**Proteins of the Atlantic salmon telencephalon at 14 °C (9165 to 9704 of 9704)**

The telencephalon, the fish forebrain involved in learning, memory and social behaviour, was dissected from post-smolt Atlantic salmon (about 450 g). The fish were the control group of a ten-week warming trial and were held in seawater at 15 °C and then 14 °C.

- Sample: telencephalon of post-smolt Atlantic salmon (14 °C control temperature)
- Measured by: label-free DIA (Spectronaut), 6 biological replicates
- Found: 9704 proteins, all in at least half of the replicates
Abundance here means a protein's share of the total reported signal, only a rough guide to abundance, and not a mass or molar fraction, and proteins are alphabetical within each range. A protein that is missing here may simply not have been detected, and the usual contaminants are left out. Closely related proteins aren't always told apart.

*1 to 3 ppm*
Actin-binding LIM protein 3 isoform X1 (ablim3); Uncharacterized aarF domain-containing protein kinase 2 (adck2); Hydroxyacid-oxoacid transhydrogenase, mitochondrial (adhfe1); Mannosyltransferase (alg9); Anaphase-promoting complex subunit 4 (anapc4); Anaphase-promoting complex subunit 5 (ANC5); Aprataxin (aptx); ADP-ribosylation factor-related protein 1 (arfrp1); Bromodomain-containing protein 8 isoform X1 (brd8); Calcium-binding and coiled-coil domain-containing protein 2 isoform X1 (calcoco2); CB055 protein isoform X1 (cb055); Coiled-coil domain-containing protein 12 (CCD12).
Zinc finger protein 830 (CCD16); Coiled-coil domain-containing protein 22 (ccd22); OX-2 membrane glycoprotein (cd200); Craniofacial development protein 1 (cfdp1); Alba-like protein C9orf23 isoform X1 (ci023); Probable cytosolic iron-sulfur protein assembly protein ciao1-B (ciao1b); C10orf88 homolog (CJ088); Chloride channel CLIC-like protein 1 (clcc1); Conserved oligomeric Golgi complex subunit 8 (COG8); Collagen alpha-1(XIV) chain isoform X1 (col14a1); Catechol O-methyltransferase (COMT); Potential DNA-binding protein C17orf49 homolog isoform X1 (cq049).
Cysteine and glycine-rich protein 2 (CSRP2); UPF0461 protein C5orf24 homolog isoform X1 (cssa04h5orf24); UPF0489 protein C5orf22 homolog (cssa14h5orf22); Death-associated protein kinase 3 (DAPK3); Dephospho-CoA kinase domain-containing protein (dcakd); RNA helicase (DDX41); Deoxyhypusine synthase isoform X1 (dhys); Dynein heavy chain 8, axonemal isoform X1 (dnah8); 2-(3-amino-3-carboxypropyl)histidine synthase subunit 2 (dph2); Endonuclease domain-containing 1 protein (ENDD1); Bis(5'-adenosyl)-triphosphatase ENPP4 isoform X1 (ENPP4); Ermin (ermn).
Exosome component 10 isoform X1 (exosc10); Protein FAM110B (F110B); Filamin-binding LIM protein 1 (FBLI1); Fasciculation and elongation protein zeta-1 (FEZ1); Ferritin (FRI3); Gem-associated protein 6 isoform X1 (gemin6); Gem-associated protein 8 (gemin8); ARF GTPase-activating protein GIT2 isoform X1 (git2); Gap junction protein (gjc2); Guanine nucleotide-binding protein-like 3-like protein (gnl3l); HCLS1-associated protein X-1 (HAX1); HEAT repeat-containing protein 6 (heatr6).
HECT-type E3 ubiquitin transferase (hecw2); Iduronate 2-sulfatase isoform X1 (ids); InaD-like protein isoform X1 (inadl); Integrator complex subunit 10 (ints10); Importin-11 (ipo11); D-ribitol-5-phosphate cytidylyltransferase (ispd); ATP-dependent 6-phosphofructokinase (k6pp); Lysine-specific histone demethylase 1B isoform X1 (kdm1b); [histone H3]-trimethyl-L-lysine(9) demethylase (kdm4a); Kelch domain-containing protein 2 (klhdc2); Protein very KIND isoform X1 (kndc1); LAG1 homolog, ceramide synthase 2 (LASS2).
Galectin (LEG3); Lipase (LICH); Hormone-sensitive lipase (LIPS); Optineurin (LOC100136496); Phosphoglycerate mutase (LOC100194644); Transposase-like (LOC100194703); Nucleolin isoform X1 (LOC100195537); Transducin beta-like protein 3 (LOC100195964); Arginase (LOC100500786); Disabled homolog 1-like isoform X1 (LOC106560226); AP2-interacting clathrin-endocytosis protein-like isoform X1 (LOC106560312); Histone-binding protein N1/N2-like isoform X1 (LOC106560435).
Anoctamin (LOC106560570); Krueppel-like factor 8 (LOC106560668); Transcriptional repressor CTCF-like isoform X1 (LOC106560835); Zinc finger protein 319-like isoform X1 (LOC106560927); Kelch-like protein 25 isoform X1 (LOC106560960); Eukaryotic translation initiation factor 4 gamma 2-like (LOC106561567); Protein FAM184A-like isoform X1 (LOC106561887); Kinesin-like protein KIFC3 isoform X1 (LOC106561914); Trichohyalin-like (LOC106562236); Leucine-rich repeat-containing protein 49-like isoform X1 (LOC106562345); BTB/POZ domain-containing protein kctd15 isoform X1 (LOC106562374); Uncharacterized protein KIAA0355-like isoform X1 (LOC106562376).
Tumor necrosis factor alpha-induced protein 8-like protein 3 (LOC106562529); 28S ribosomal protein S24, mitochondrial-like (LOC106562909); Oxysterol-binding protein (LOC106563185); Astrotactin-2-like isoform X1 (LOC106563268); Steroid hormone receptor ERR1-like (LOC106563479); NHS-like protein 2 isoform X1 (LOC106563676); Calpain-1 catalytic subunit-like (LOC106563699); Fibronectin type-III domain-containing protein (LOC106563789); Sister chromatid cohesion protein PDS5 homolog B-like (LOC106563847); Hephaestin-like protein 1 (LOC106563910); PDZ and LIM domain protein 5-like isoform X1 (LOC106564051); Uncharacterized protein LOC106564110 (LOC106564110).
Multivesicular body subunit 12A (LOC106564145); Myosin heavy chain, fast skeletal muscle-like isoform X2 (LOC106564162); Proline dehydrogenase (LOC106564257); Chromobox protein homolog 6-like (LOC106564427); Myosin-9-like isoform X1 (LOC106564685); Egl nine homolog 1-like (LOC106564814); YLP motif-containing protein 1-like (LOC106564943); N-acetylmuramoyl-L-alanine amidase-like (LOC106564993); Vesicle-associated membrane protein-associated protein B-like isoform X1 (LOC106565072); peptidylprolyl isomerase (LOC106565346); CUGBP Elav-like family member 4 isoform X1 (LOC106565371); Phosphatidylinositol 5-phosphate 4-kinase type-2 gamma-like (LOC106565451).
5'-AMP-activated protein kinase subunit gamma-1-like isoform X1 (LOC106565531); Rab11 family-interacting protein 5-like isoform X1 (LOC106565696); Inositol 1,4,5-trisphosphate receptor (LOC106565749); EGF domain-specific O-linked N-acetylglucosamine transferase-like (LOC106565831); Zinc finger protein 618-like isoform X1 (LOC106565929); Stabilin-2-like (LOC106566249); non-specific serine/threonine protein kinase (LOC106566616); 5'-(N(7)-methylguanosine 5'-triphospho)-[mRNA] hydrolase (LOC106566686); Cadherin EGF LAG seven-pass G-type receptor 3-like (LOC106566780); Immunoglobulin superfamily member 21-like isoform X1 (LOC106566813); receptor protein-tyrosine kinase (LOC106566859); La-related protein 4-like isoform X1 (LOC106566996).
Nuclear envelope pore membrane protein POM 121-like isoform X1 (LOC106567693); Transcription initiation factor TFIID subunit (LOC106567856); Nectin-3-like protein (LOC106568037); Thrombospondin-4-B-like (LOC106568354); S-arrestin-like (LOC106568650); Abl interactor 1-like isoform X1 (LOC106568697); Chromosomal protein D1-like (LOC106568700); Arf-GAP domain and FG repeat-containing protein 1-like isoform X1 (LOC106568704); receptor protein-tyrosine kinase (LOC106568743); RB1-inducible coiled-coil protein 1-like isoform X1 (LOC106569121); Dipeptidyl aminopeptidase-like protein 6 isoform X1 (LOC106569194); Splicing factor Cactin (LOC106569522).
SURP and G-patch domain-containing protein 1-like (LOC106569544); A-kinase anchor protein 9-like isoform X1 (LOC106569851); Zinc finger protein 384-like isoform X1 (LOC106569967); Carcinoembryonic antigen-related cell adhesion molecule 6-like (LOC106569982); Elongin-A (LOC106570026); Ephrin-A1-like (LOC106570105); 26S proteasome non-ATPase regulatory subunit 4 (LOC106570116); Transcriptional repressor p66-beta-like isoform X1 (LOC106570198); CD5 antigen-like isoform X1 (LOC106570622); Amyloid beta A4 precursor protein-binding family A member 1-like (LOC106570817); PR domain zinc finger protein 8-like (LOC106570891); Serine/threonine-protein phosphatase 4 regulatory subunit 3 isoform X1 (LOC106571146).
Tau-tubulin kinase 2-like isoform X1 (LOC106571190); Transcription factor HIVEP2-like (LOC106571417); Bifunctional lysine-specific demethylase and histidyl-hydroxylase (LOC106571660); Voltage-dependent L-type calcium channel subunit beta-3-like isoform X1 (LOC106571945); Neural cell adhesion molecule L1-like protein isoform X1 (LOC106572061); Partitioning defective 6 homolog beta-like (LOC106572110); Protein SOGA1-like isoform X1 (LOC106572256); 6-phosphofructo-2-kinase/fructose-2, 6-bisphosphatase 2-like isoform X1 (LOC106572354); Low-density lipoprotein receptor-related protein 1-like (LOC106572662); Laminin subunit alpha-5-like (LOC106572909); Laminin subunit alpha-5-like (LOC106572912); DEP domain-containing mTOR-interacting protein-like (LOC106572931).
SH3 and multiple ankyrin repeat domains protein 2-like (LOC106573098); TBC1 domain family member 15-like (LOC106573130); Bcl-2-like protein 13 (LOC106573187); Metallophosphoesterase MPPED2-like (LOC106573238); Fibronectin (LOC106573536); DAZ-associated protein 1-like isoform X1 (LOC106573877); receptor protein-tyrosine kinase (LOC106574219); Zinc finger protein 687-like isoform X1 (LOC106574387); Autophagy-related protein 9 (LOC106574532); Serine/threonine-protein kinase 11-interacting protein (LOC106574695); Multiple epidermal growth factor-like domains protein 8 (LOC106574911); GPALPP motifs-containing protein 1 (LOC106574915).
Histone-lysine N-methyltransferase SETDB1-B-like (LOC106574954); Ras-associated and pleckstrin homology domains-containing protein 1-like (LOC106575142); Nibrin (LOC106575260); Cystic fibrosis transmembrane conductance regulator (LOC106575314); Prostaglandin F2 receptor negative regulator-like (LOC106575514); Protein SCAF8-like isoform X1 (LOC106575636); Probable 8-oxo-dGTP diphosphatase NUDT15 (LOC106575705); Apoptotic protease-activating factor 1-like isoform X1 (LOC106576445); Serine/threonine-protein kinase 32C-like isoform X1 (LOC106576771); Cytoplasmic polyadenylation element-binding protein 3-like isoform X1 (LOC106576796); Actin-binding LIM protein 1-like isoform X1 (LOC106576884); Voltage-dependent calcium channel gamma-4 subunit-like (LOC106576929).
vitamin-K-epoxide reductase (warfarin-sensitive) (LOC106577046); Uncharacterized protein KIAA1841-like (LOC106577176); Testican-2-like isoform X1 (LOC106577213); CCR4-NOT transcription complex subunit 3-like isoform X1 (LOC106577238); Neuralized-like protein 4 isoform X1 (LOC106577658); Carboxylic ester hydrolase (LOC106577883); TOX high mobility group box family member 4-A-like isoform X1 (LOC106577941); Docking protein 1b (LOC106578075); Death-associated protein 1-like (LOC106578421); Uncharacterized protein isoform X1 (LOC106578672); Spastin-like isoform X1 (LOC106578778); Uncharacterized protein LOC106578918 (LOC106578918).
Thyroid hormone receptor-associated protein 3 (LOC106579475); Gamma-crystallin N-B-like (LOC106579661); Solute carrier family 12 member 7-like (LOC106579682); Leukocyte elastase inhibitor-like (LOC106579695); Phytanoyl-CoA hydroxylase-interacting protein-like (LOC106579834); Ankyrin repeat domain-containing protein 11-like (LOC106579946); Apoptosis-inducing factor 3-like (LOC106580115); Ataxin-2-like isoform X1 (LOC106580186); Bromodomain-containing protein 3-like isoform X1 (LOC106580204); Transcriptional repressor p66-beta-like isoform X1 (LOC106580205); Rho guanine nucleotide exchange factor 2-like isoform X1 (LOC106580371); Protein PXR1-like (LOC106580803).
Schwannomin-interacting protein 1 isoform X1 (LOC106580942); Arsenite methyltransferase (LOC106581028); GA-binding protein subunit beta-1-like isoform X1 (LOC106581037); Coiled-coil-helix-coiled-coil-helix domain-containing protein 2-like (LOC106581057); 5'-nucleotidase (LOC106581194); non-specific serine/threonine protein kinase (LOC106581250); Ribosome biogenesis protein BMS1 homolog (LOC106581260); Protein EVI2B-like (LOC106581262); Protein NLRC3-like isoform X1 (LOC106581410); Aldehyde dehydrogenase (LOC106581512); Poly(RC)-binding protein 3 isoform X1 (LOC106581674); Uncharacterized protein LOC106581857 isoform X1 (LOC106581857).
RING-type E3 ubiquitin transferase (LOC106581913); Mediator of RNA polymerase II transcription subunit 14 (LOC106581951); Zinc finger MYM-type protein 2-like isoform X1 (LOC106582065); Collagen alpha-2(IV) chain-like (LOC106582131); GA-binding protein alpha chain-like (LOC106582145); A-kinase anchor protein 17A-like (LOC106582227); Leucine-rich repeat and calponin homology domain-containing protein 1-like isoform X1 (LOC106582244); DNA repair protein XRCC1-like (LOC106582635); Contactin-4-like (LOC106582846); 28S ribosomal protein S16, mitochondrial-like (LOC106583050); cathepsin X (LOC106583261); LIM domain and actin-binding protein 1-like isoform X1 (LOC106583291).
Twinfilin-2-like isoform X1 (LOC106583460); Eukaryotic translation initiation factor 4E transporter-like isoform X1 (LOC106583551); Adhesive plaque matrix protein-like (LOC106583849); Protein furry homolog-like isoform X1 (LOC106584104); Transforming growth factor beta receptor type 3-like (LOC106584159); Cytochrome P450 2J2-like (LOC106584291); F-box-like/WD repeat-containing protein TBL1XR1 isoform X1 (LOC106584305); Pseudouridylate synthase 7 homolog isoform X1 (LOC106584472); Non-muscle caldesmon-like isoform X1 (LOC106584524); Small acidic protein (LOC106584625); UPF0676 protein C1494.01-like (LOC106584635); Inactive tyrosine-protein kinase 7-like (LOC106585011).
REST corepressor 3-like isoform X1 (LOC106585063); Neural proliferation differentiation and control protein 1-like (LOC106585212); Niban-like protein 1 (LOC106585213); RING finger and CHY zinc finger domain-containing protein 1-like isoform X1 (LOC106585368); GTPase-activating protein and VPS9 domain-containing protein 1-like isoform X1 (LOC106585543); Fibrinogen C domain-containing protein 1-like (LOC106585783); Zinc finger RNA-binding protein-like isoform X1 (LOC106585971); Histone deacetylase (LOC106586120); Glypican-6-like isoform X1 (LOC106586272); GA-binding protein alpha chain-like (LOC106586689); Translation initiation factor IF-2-like (LOC106586920); Transporter (LOC106587063).
MTSS1-like protein isoform X1 (LOC106587150); U3 small nucleolar ribonucleoprotein protein MPP10 (LOC106587248); Inactive serine/threonine-protein kinase VRK3-like (LOC106587413); Prolyl 3-hydroxylase OGFOD1 (LOC106587419); Pleckstrin homology domain-containing family A member 7-like (LOC106587517); WD repeat-containing protein 59-like isoform X1 (LOC106588117); Transcriptional repressor p66-beta-like isoform X1 (LOC106588560); Lanosterol 14-alpha demethylase isoform X1 (LOC106588568); protein-serine/threonine phosphatase (LOC106588593); Uncharacterized protein LOC106588705 (LOC106588705); Trafficking kinesin-binding protein 1-like (LOC106588779); Myosin-16-like isoform X1 (LOC106589493).
C-Jun-amino-terminal kinase-interacting protein 4-like isoform X1 (LOC106589513); ER lumen protein-retaining receptor (LOC106589518); Rho GTPase-activating protein 12-like isoform X1 (LOC106589645); PHD finger protein 10 (LOC106589650); Leucine-rich repeat-containing protein 1-like (LOC106589808); Paralemmin-3-like isoform X1 (LOC106589870); Patched domain-containing protein 3-like isoform X1 (LOC106590298); Myoneurin-like (LOC106590491); Thyroid hormone receptor-associated protein 3-like (LOC106590504); Microtubule-associated tumor suppressor candidate 2-like (LOC106591406); UPF0390 protein zgc136864-like (LOC106592004); PH-interacting protein-like (LOC106592017).
Complement factor I-like (LOC106592311); Lipoma-preferred partner homolog (LOC106592334); Basement membrane-specific heparan sulfate proteoglycan core protein-like (LOC106592810); Fibronectin-like (LOC106593628); Bardet-Biedl syndrome 4 protein-like (LOC106594346); Metallophosphoesterase MPPED2-like (LOC106594589); Structural maintenance of chromosomes protein 2-like (LOC106594784); NUAK family SNF1-like kinase 1 (LOC106594938); Epidermal growth factor receptor kinase substrate 8-like (LOC106596011); Alpha-2-macroglobulin-like (LOC106597789); Carboxyl-terminal PDZ ligand of neuronal nitric oxide synthase protein-like (LOC106598614); Huntingtin-like (LOC106598981).
Holocytochrome c-type synthase (LOC106599140); PAX-interacting protein 1-like isoform X1 (LOC106599330); 5'-3' exoribonuclease 1 (LOC106599575); Sister chromatid cohesion protein PDS5 homolog A-like (LOC106599730); Tensin-1-like (LOC106600127); G-protein coupled receptor family C group 5 member C-like isoform X1 (LOC106600673); Glycerophosphodiester phosphodiesterase domain-containing protein 3-like (LOC106600720); Plexin domain-containing protein 1-like isoform X1 (LOC106601046); Dedicator of cytokinesis protein 7-like isoform X1 (LOC106601059); RNA helicase (LOC106601200); ADP-ribosylation factor-binding protein GGA1-like (LOC106601224); Collagen alpha-1(XI) chain-like isoform X1 (LOC106601277).
Butyrophilin subfamily 1 member A1-like isoform X1 (LOC106601418); Mediator of RNA polymerase II transcription subunit 25 (LOC106601511); E3 ubiquitin-protein ligase RNF213-like (LOC106601932); Endoribonuclease Dicer (LOC106602420); Protein PALS1 (LOC106602535); Uncharacterized protein isoform X1 (LOC106602550); Ankyrin repeat domain-containing protein 49-like (LOC106602680); ATP-binding cassette sub-family G member 4-like (LOC106602863); Zinc finger and BTB domain-containing protein 20-like (LOC106603045); Serine/arginine repetitive matrix protein 1-like isoform X1 (LOC106603068); Deoxyribonuclease TATDN3 isoform X1 (LOC106603272); Galectin (LOC106603286).
Dehydrogenase/reductase SDR family member 11-like (LOC106603495); Remodeling and spacing factor 1-like (LOC106603709); Ankyrin repeat and KH domain-containing protein 1-like isoform X1 (LOC106603919); Rho guanine nucleotide exchange factor 9-like (LOC106604273); Retinoic acid receptor responder protein 3-like (LOC106604379); Cullin-4B-like isoform X1 (LOC106604435); Protein diaphanous homolog 2-like (LOC106604453); Rab11 family-interacting protein 5-like isoform X1 (LOC106604473); EGF-containing fibulin-like extracellular matrix protein 2 isoform X1 (LOC106604716); Ras-GEF domain-containing family member 1C-like (LOC106604912); Ubiquilin-4-like (LOC106605242); Uncharacterized protein LOC106605297 (LOC106605297).
Urokinase plasminogen activator surface receptor-like (LOC106605607); Uncharacterized protein LOC106605771 isoform X1 (LOC106605771); Nibrin-like isoform X1 (LOC106605995); Delphilin-like (LOC106606694); L-methionine (R)-S-oxide reductase (LOC106606701); Acyl-coenzyme A thioesterase 6 (LOC106607018); protein kinase C (LOC106607024); Transcription factor COE3-like isoform X1 (LOC106607303); Kelch repeat and BTB domain-containing protein 11-like (LOC106608146); Bifunctional lysine-specific demethylase and histidyl-hydroxylase (LOC106608197); Neurexin-3a-like isoform X1 (LOC106608239); RNA methyltransferase (LOC106608406).
RNA-binding protein 4B-like isoform X1 (LOC106608894); Purine nucleoside phosphorylase (LOC106608992); Cysteine-rich with EGF-like domain protein 2 isoform X1 (LOC106609106); LIM domain only protein 3-like (LOC106609845); Fibrinogen gamma chain-like (LOC106609923); WD repeat-containing protein 43-like (LOC106610597); Syntaxin-binding protein 6-like isoform X1 (LOC106611118); Ral GTPase-activating protein subunit alpha-1-like isoform X1 (LOC106611173); Spectrin beta chain (LOC106611276); ELM2 and SANT domain-containing protein 1-like (LOC106611281); Metabotropic glutamate receptor 1-like isoform X1 (LOC106611317); EMILIN-1-like (LOC106611378).
LIM and calponin homology domains-containing protein 1-like isoform X1 (LOC106611539); Ribosome-binding protein 1-like isoform X1 (LOC106611598); ETS-related transcription factor Elf-2-like isoform X1 (LOC106611780); Integrator complex subunit 5-like (LOC106612083); Muscleblind-like protein 3 isoform X1 (LOC106612109); C4b-binding protein alpha chain-like isoform X1 (LOC106612146); Uncharacterized protein LOC106612307 isoform X1 (LOC106612307); Coagulation factor IX-like (LOC106612366); Vitamin K-dependent protein S-like isoform X1 (LOC106612582); Leucine-rich repeat-containing protein 1-like isoform X1 (LOC106612630); Pre-rRNA-processing protein TSR1 homolog (LOC106613038); Ankyrin repeat domain-containing protein 24-like (LOC106613472).
Glycosaminoglycan xylosylkinase isoform X1 (LOC106613959); MAP7 domain-containing protein 1 isoform X1 (map7d1); Germinal-center associated nuclear protein (mcm3ap); Mediator of RNA polymerase II transcription subunit 24 (med24); Mediator of RNA polymerase II transcription subunit 4 (med4); RNA helicase (MOV10); NADPH-dependent diflavin oxidoreductase 1 (NDOR1); Protein FAN (nsmaf); procollagen-proline 4-dioxygenase (P4HA2); Pannexin (panx1); Beta-parvin isoform X2 (parvb); Very-long-chain (3R)-3-hydroxyacyl-CoA dehydratase (PHS1).
DsRNA activated Z-DNA binding protein kinase (PKZ); DNA-directed RNA polymerase subunit (polr3a); Peptidyl-prolyl cis-trans isomerase G (ppig); Protein phosphatase 1 regulatory subunit 37 isoform X1 (ppp1r37); Serine/threonine-protein phosphatase 4 regulatory subunit 3B isoform X1 (ppp4r3b); Signal peptide peptidase-like 2B (PSL1); Prothymosin alpha (PTMA); Sulfhydryl oxidase (qsox2); RNA-binding protein 24-B (RB24B); RNA-binding protein 26 (rbm26); Zinc finger protein ubi-d4 (REQU); E3 ubiquitin-protein ligase RFWD2 isoform X1 (rfwd2).
Ran GTPase-activating protein 1 (RGP1); 39S ribosomal protein L15, mitochondrial (RM15); Radial spoke head 1 homolog (RSPH1); Mitochondrial ribosomal protein 63 (RT63); SAPK substrate protein 1 (SAKS1); Semaphorin-4G isoform X1 (sema4g); Somatostatin-1A (SMS1A); Spectrin beta chain, non-erythrocytic 4 isoform X1 (sptbn4); Sulfotransferase (st2s2); Sulfotransferase (ST6B1); non-specific serine/threonine protein kinase (stk4); Transcription initiation factor TFIID subunit 8 (TAF8).
Microtubule-associated protein (tau); TBC1 domain family member 4 isoform X1 (tbc1d4); Metalloproteinase inhibitor 3 isoform X1 (timp3); Ribosome biogenesis protein NSA2 homolog (tinp1); Transmembrane protein 169 (tmem169); TATA element modulatory factor isoform X1 (tmf1); Target of EGR1 protein 1 (TOE1); tRNA (adenine(58)-N(1))-methyltransferase catalytic subunit TRMT61A (TRM61); TRMT1-like protein (trmt1l); RanBP-type and C3HC4-type zinc finger-containing protein 1 (ub7i3); Uracil phosphoribosyltransferase (UPP); Something about silencing protein 10 isoform X1 (utp3).
V-type proton ATPase subunit a (VPP3); Protein VPRBP isoform X1 (vprbp); WD repeat-containing protein 74 (wdr74); Zinc finger CCCH domain-containing protein 11A (zc3h11a); DBIRD complex subunit ZNF326 (znf326); Zinc finger protein 622 isoform X1 (znf622).

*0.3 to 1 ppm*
Ankyrin repeat domain-containing protein 13A isoform X1 (ankrd13a); C1orf52 homolog (CA052); UPF0415 protein C7orf25 homolog (cssa03h7orf25); STING ER exit protein (cssa13hxorf56); Diphosphomevalonate decarboxylase (ERG19); Fibronectin type III domain-containing protein 3B (fndc3b); Golgi membrane protein 1 (GOLM1); Galectin (LEG4); BTB/POZ domain-containing adapter for CUL3-mediated RhoA degradation protein 3 (LOC100196092); DnaJ homolog subfamily A member 2 (LOC100286703); Lymphocyte antigen 75 (LOC100380704); Tyrosine-protein kinase SgK223-like (LOC106561388); Thromboxane-A synthase-like (LOC106561393); MAP7 domain-containing protein 2-like (LOC106561623); Nuclear factor of activated T-cells 5-like isoform X1 (LOC106562092); Unconventional myosin-IXa-like (LOC106562777).
Voltage-dependent N-type calcium channel subunit alpha (LOC106563134); Splicing factor, suppressor of white-apricot homolog isoform X1 (LOC106563159); Stress-activated protein kinase JNK (LOC106563760); Heterogeneous nuclear ribonucleoprotein L-like isoform X1 (LOC106564787); Uncharacterized protein LOC106566335 (LOC106566335); Interleukin-1 receptor-associated kinase 1-like isoform X1 (LOC106566344); receptor protein-tyrosine kinase (LOC106566817); RING-type E3 ubiquitin transferase (LOC106566874); Membrane-associated guanylate kinase, WW and PDZ domain-containing protein 3-like isoform X1 (LOC106567150); RING finger protein 214-like (LOC106567832); C2 domain-containing protein 2-like (LOC106567954); Complement C1q-like protein 2 (LOC106568124); Zinc finger protein 462-like isoform X1 (LOC106568460); Cytospin-A-like (LOC106568622); Homer protein homolog 3-like isoform X1 (LOC106568943); Nicastrin (LOC106569378).
Tight junction protein ZO-2-like (LOC106570821); Fasciculation and elongation protein zeta-2-like isoform X1 (LOC106571478); KH homology domain-containing protein 4 (LOC106573819); Leucine-rich repeat-containing protein 15-like (LOC106574088); Acyl-CoA dehydrogenase family member 10-like (LOC106574128); Unconventional myosin-X-like (LOC106575406); Transcription factor ETV6-like isoform X1 (LOC106576260); Serine/threonine-protein kinase WNK4-like (LOC106576628); Stabilizer of axonemal microtubules 2-like isoform X1 (LOC106577576); Thyroid receptor-interacting protein 6-like (LOC106577628); AIG1-type G domain-containing protein (LOC106578026); Lipid phosphate phosphatase-related protein type 4-like (LOC106578508); MAGUK p55 subfamily member 7-like isoform X1 (LOC106578549); Ubiquitin carboxyl-terminal hydrolase 31-like isoform X1 (LOC106579183); Potassium channel subfamily T member 1-like (LOC106579798); inositol-polyphosphate 5-phosphatase (LOC106579835).
Vasodilator-stimulated phosphoprotein-like (LOC106581110); Non-histone chromosomal protein HMG-14-like (LOC106581119); Protein turtle homolog B-like isoform X1 (LOC106581149); Homeobox protein PKNOX1-like isoform X1 (LOC106581903); SRSF protein kinase 1-like isoform X1 (LOC106582688); Protein kinase C-binding protein 1-like isoform X1 (LOC106582906); Claudin (LOC106583106); Prosaposin receptor GPR37L1-like (LOC106583496); Protein polybromo-1-like isoform X1 (LOC106583529); Transmembrane prolyl 4-hydroxylase-like (LOC106583563); Histone-binding protein N1/N2-like isoform X1 (LOC106584054); Amyloid beta A4 precursor protein-binding family A member 1-like (LOC106584731); Anoctamin (LOC106584753); Protein groucho-2-like (LOC106584812); F-box only protein 21-like isoform X1 (LOC106585233); Rabphilin-3A-like (LOC106585294).
Annexin (LOC106585706); Transcription factor (LOC106586764); Tetraspanin (LOC106587086); Protein FAM65A-like isoform X1 (LOC106587418); Actin cytoskeleton-regulatory complex protein PAN1-like isoform X1 (LOC106588003); Chromobox protein homolog 3-like isoform X1 (LOC106588845); Regulation of nuclear pre-mRNA domain-containing protein 1A-like (LOC106588900); WW domain-containing adapter protein with coiled-coil-like (LOC106590019); WD repeat domain-containing protein 83-like (LOC106590526); Ryanodine receptor 2-like (LOC106592823); Protein kinase C-like 2 (LOC106595774); Cytolysin RTX-A-like (LOC106601042); Hepatocyte cell adhesion molecule-like (LOC106603736); Probable E3 ubiquitin-protein ligase MID2 isoform X1 (LOC106604185); Zinc fingers and homeoboxes protein 2-like (LOC106606110); Rho GTPase-activating protein 17-like (LOC106606690).
Rho GTPase-activating protein 27-like isoform X1 (LOC106607181); Rho GTPase-activating protein 23-like isoform X1 (LOC106607247); Low-density lipoprotein receptor-related protein 11-like isoform X1 (LOC106607748); Phosphoinositide phospholipase C (LOC106608066); Neurexin-3b-beta-like (LOC106608080); Pro-MCH 2-like (LOC106609478); Ribosomal L1 domain-containing protein 1-like isoform X1 (LOC106609534); Ankyrin repeat and sterile alpha motif domain-containing protein 1B-like (LOC106609540); Pleiotropic regulator 1-like (LOC106609911); Transmembrane protein 87A-like (LOC106611142); Complement component C1q receptor-like (LOC106611235); Multifunctional fusion protein (LOC106611384); BTB/POZ domain-containing protein 17-like (LOC106611895); LON peptidase N-terminal domain and RING finger protein 1-like (LOC106612058); FERM and PDZ domain-containing protein 3-like isoform X1 (LOC106612208); DNA-directed RNA polymerase II subunit RPB4 (LOC106612892).
Unconventional myosin-IXb-like isoform X1 (LOC106613666); Neurochondrin (ncdn); Nucleolar protein 8 isoform X1 (nol8); Ornithine carbamoyltransferase, mitochondrial (OTC); PDZ and LIM domain protein 3 (PDLI3); Pseudopodium-enriched atypical kinase 1 (peak1); Phosphatidylinositol 3,4,5-trisphosphate-dependent Rac exchanger 2 protein (prex2); Acetyl-CoA carboxylase kinase (prkaa1); Probable RNA-binding protein 19 (RBM19); Ribosomal RNA processing protein 1 homolog B isoform X1 (rrp1b); Transcobalamin-2 (TCO2); Toll-like receptor 3 (tlr3); Tetraspanin (TSN7); Zinc fingers and homeoboxes protein 3 (zhx3); Zinc finger protein ZIC 1 (ZIC1).

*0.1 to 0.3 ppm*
Acyl-CoA-binding domain-containing protein 5 (acbd5); Transmembrane protein 263 (LOC106573295); Uncharacterized protein (LOC106577159); Prostaglandin G/H synthase 1-like (LOC106585418); Phosphatidylinositol 3,4,5-trisphosphate 5-phosphatase 2A-like (LOC106591049); Serine/threonine-protein kinase WNK1-like (LOC106595727); Hematological and neurological expressed 1 protein-like isoform X2 (LOC106601801); E3 ubiquitin-protein ligase ZFP91-like isoform X1 (LOC106609954); Conserved oligomeric Golgi complex subunit 2 (LOC106610750); Very long-chain acyl-CoA synthetase (S27A2); Sperm-specific antigen 2 isoform X1 (ssfa2).

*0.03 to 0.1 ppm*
SWI/SNF-related matrix-associated actin-dependent regulator of chromatin subfamily D member 1 isoform X1 (LOC106566194); E1A-binding protein p400-like isoform X1 (LOC106585522).

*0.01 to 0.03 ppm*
Zinc finger protein 883-like isoform X2 (LOC106594001).

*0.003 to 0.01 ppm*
Zinc finger MIZ domain-containing protein 1-like (LOC106578757).